**NDUFC2 (NADH dehydrogenase [ubiquinone] 1 subunit C2) in Bos taurus**

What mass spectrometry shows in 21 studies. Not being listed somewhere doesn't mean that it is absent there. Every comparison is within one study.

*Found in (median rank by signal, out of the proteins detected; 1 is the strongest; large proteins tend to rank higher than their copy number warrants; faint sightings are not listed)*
sperm [#360 of 1700 (3 studies, 330 to 360)]
longissimus thoracis muscle [#360 of 600 (1 study)]
kidney [#1100 of 5200 (1 study)]
skeletal muscle [#470 of 940 (1 study)]
arcuate nucleus [#1100 of 4300 (1 study)]
blastocyst [#780 of 2200 (2 studies, 650 to 920)]
embryo [#720 of 1700 (1 study)]
granulosa cells [#1200 of 4100 (1 study)]
cerebral cortex [#660 of 1200 (1 study)]
cumulus cells [#960 of 2100 (1 study)]
4-6 cell embryo [#890 of 1600 (1 study)]
rumen epithelium [#1500 of 3000 (1 study)]
myoblasts [#2100 of 4800 (1 study)]
testis [#2100 of 4400 (1 study)]
anterior pituitary [#2000 of 3800 (1 study)]

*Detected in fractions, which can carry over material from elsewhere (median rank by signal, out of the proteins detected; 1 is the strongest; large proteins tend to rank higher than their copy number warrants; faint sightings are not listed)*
heart, mitochondria [#110 of 3500 (1 study)]
retinal rod outer segment discs, membranes [#110 of 380 (1 study)]
rod outer segments, membranes [#430 of 2900 (1 study)]

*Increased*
conventional differentiation medium vs undifferentiated myoblasts in myoblast medium [primary bovine myoblast lines derived from skeletal muscle and expanded in culture]: 2.2-fold (n=2)

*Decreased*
pregnancy month >7 vs month 1-2 [corpus luteum of German Fleckvieh dairy cows]: 1.6-fold (n=8)